# Effect of 24 h PMA on the proteome of wild-type human THP-1 cells

Phorbol 12-myristate 13-acetate (PMA) activates protein kinase C and drives THP-1 monocytic cells to stop dividing and become adherent, macrophage-like cells. Wild-type THP-1 cells were left untreated or given PMA for 24 h. Proteins from each pair were labelled with light or heavy formaldehyde, mixed and measured together by LC-MS/MS. In this experiment calpains were not deliberately activated.

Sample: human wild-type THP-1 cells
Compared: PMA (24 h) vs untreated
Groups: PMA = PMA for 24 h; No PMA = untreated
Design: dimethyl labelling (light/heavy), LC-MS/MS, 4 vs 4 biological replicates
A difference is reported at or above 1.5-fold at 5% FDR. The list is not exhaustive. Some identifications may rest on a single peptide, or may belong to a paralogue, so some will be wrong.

Of 1112 proteins tested, 34 were higher and 33 lower in “PMA” than in “No PMA”.

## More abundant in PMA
FN1 (Fibronectin): 11-fold, 2/2 agree; LAPTM5 (Lysosomal-associated transmembrane protein 5): 7.7-fold, 2/2 agree; IL1B (Interleukin-1 beta): 6.6-fold, 4/4 agree; NUFIP2 (FMR1-interacting protein NUFIP2): 6-fold, 3/3 agree; VIM/GFAP (Vimentin): 5.5-fold, 4/4 agree; FCGR1BP/FCGR1A (Putative high affinity immunoglobulin gamma Fc receptor IB): 3.9-fold, 3/3 agree; IGLL5 (Immunoglobulin lambda-like polypeptide 5): 3.3-fold, 3/3 agree; ARHGAP18 (Rho GTPase-activating protein 18): 3.3-fold, 2/2 agree.
CTSG (Cathepsin G): 3.2-fold, 4/4 agree; BPNT1 (3'(2'),5'-bisphosphate nucleotidase 1): 3.1-fold, 2/2 agree; TNS3 (Tensin-3): 2.7-fold, 4/4 agree; MMP14 (Matrix metalloproteinase-14): 2.5-fold, 2/2 agree; FABP5 (Fatty acid-binding protein 5): 2.5-fold, 4/4 agree; PSAP (Prosaposin): 2.4-fold, 3/3 agree; SCARB2 (Lysosome membrane protein 2): 2.4-fold, 4/4 agree; PACSIN2 (Protein kinase C and casein kinase substrate in neurons protein 2): 2.3-fold, 3/3 agree.
BCAT1 (Branched-chain-amino-acid aminotransferase, cytosolic): 2.1-fold, 4/4 agree; CEP170 (Centrosomal protein of 170 kDa): 2.1-fold, 4/4 agree; SH3GLB1/SH3GLB2 (Endophilin-B1): 2-fold, 3/3 agree; GSN (Gelsolin): 2-fold, 4/4 agree; ITGA5 (Integrin alpha-5): 1.9-fold, 4/4 agree; RPS11 (Small ribosomal subunit protein uS17): 1.9-fold, 4/4 agree; HMGA1 (High mobility group protein HMG-I/HMG-Y): 1.9-fold, 4/4 agree; KHSRP (Far upstream element-binding protein 2): 1.9-fold, 4/4 agree.
STK10 (Serine/threonine-protein kinase 10): 1.8-fold, 4/4 agree; LASP1 (LIM and SH3 domain protein 1): 1.8-fold, 4/4 agree; PPIF/FCRLB (Peptidyl-prolyl cis-trans isomerase F, mitochondrial): 1.8-fold, 4/4 agree; LGALS9/LGALS9B (Galectin-9): 1.7-fold, 4/4 agree; VASP (Vasodilator-stimulated phosphoprotein): 1.7-fold, 4/4 agree; ITGB2 (Integrin beta): 1.6-fold, 4/4 agree; CD63 (CD63 antigen): 1.6-fold, 4/4 agree; NAP1L1 (Nucleosome assembly protein 1-like 1): 1.5-fold, 4/4 agree.
RPN2 (Dolichyl-diphosphooligosaccharide--protein glycosyltransferase subunit 2): 1.5-fold, 4/4 agree; EVL (Ena/VASP-like protein): 1.5-fold, 4/4 agree.

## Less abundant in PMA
PYCARD (Apoptosis-associated speck-like protein containing a CARD): 3.6-fold, 2/2 agree; MAPRE1 (Microtubule-associated protein RP/EB family member 1): 3.2-fold, 4/4 agree; RPL26/RPL26L1 (Large ribosomal subunit protein uL24): 2.7-fold, 4/4 agree; UQCRB (Cytochrome b-c1 complex subunit 7): 2.7-fold, 4/4 agree; RPL10 (Large ribosomal subunit protein uL16): 2.6-fold, 4/4 agree; IRF2BP2 (Interferon regulatory factor 2-binding protein 2): 2.6-fold, 4/4 agree; SLC29A1 (Equilibrative nucleoside transporter 1): 2.4-fold, 3/3 agree; H2BC21/H2BC3/H2BC17/… (Histone H2B type 2-E): 2.2-fold, 4/4 agree; AIF1 (Allograft inflammatory factor 1): 2.2-fold, 4/4 agree; RNASET2 (Ribonuclease T2): 2.2-fold, 4/4 agree; STMN1/STMN4/STMN3 (Stathmin): 2.1-fold, 4/4 agree; YWHAB (14-3-3 protein beta/alpha): 2.1-fold, 4/4 agree; YWHAG (14-3-3 protein gamma): 2.1-fold, 4/4 agree; GRB2 (Growth factor receptor-bound protein 2): 2.1-fold, 3/3 agree; ANXA6 (Annexin A6): 2-fold, 4/4 agree; SAMHD1 (Deoxynucleoside triphosphate triphosphohydrolase SAMHD1): 2-fold, 4/4 agree; PSME1 (Proteasome activator complex subunit 1): 1.8-fold, 4/4 agree; RCSD1 (CapZ-interacting protein): 1.8-fold, 4/4 agree; MKI67 (Proliferation marker protein Ki-67): 1.8-fold, 4/4 agree.
H1-0 (Histone H1.0): 1.8-fold, 4/4 agree; H1-5 (Histone H1.5): 1.7-fold, 4/4 agree; ERP29 (Endoplasmic reticulum resident protein 29): 1.7-fold, 4/4 agree; EEF1D (Elongation factor 1-delta): 1.7-fold, 4/4 agree; P4HB (Protein disulfide-isomerase): 1.6-fold, 4/4 agree; SFN (14-3-3 protein sigma): 1.6-fold, 4/4 agree; ANXA2/ANXA2P2 (Annexin A2): 1.6-fold, 4/4 agree; H2BC13/H2BC14/H2BC15/… (Histone H2B type 1-L): 1.6-fold, 4/4 agree; YWHAH (14-3-3 protein eta): 1.6-fold, 4/4 agree; HMGB2 (High mobility group protein B2): 1.6-fold, 4/4 agree; SLC1A5 (Neutral amino acid transporter B(0)): 1.5-fold, 4/4 agree; ASS1 (Argininosuccinate synthase): 1.5-fold, 4/4 agree; YWHAE (14-3-3 protein epsilon): 1.5-fold, 4/4 agree; HSPB1 (Heat shock protein beta-1): 1.5-fold, 4/4 agree.

Fibronectin, interleukin-1β and vimentin rise strongly, along with lysosomal and adhesion proteins such as LAPTM5, prosaposin, MMP14 and integrin α5, which fits macrophage-like differentiation. Ki-67, stathmin and several histones fall, consistent with the cells leaving the cell cycle.